malate synthase (ugl), Danio rerio [A0A0R4IAX5]

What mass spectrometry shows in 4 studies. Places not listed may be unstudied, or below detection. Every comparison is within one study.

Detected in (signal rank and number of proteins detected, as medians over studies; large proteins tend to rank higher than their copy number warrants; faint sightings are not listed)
- gut [rank 99 of 480 (1 study)]
- liver [rank 380 of 3000 (2 studies, 360 to 400)]
- sperm [rank 2200 of 4700 (1 study)]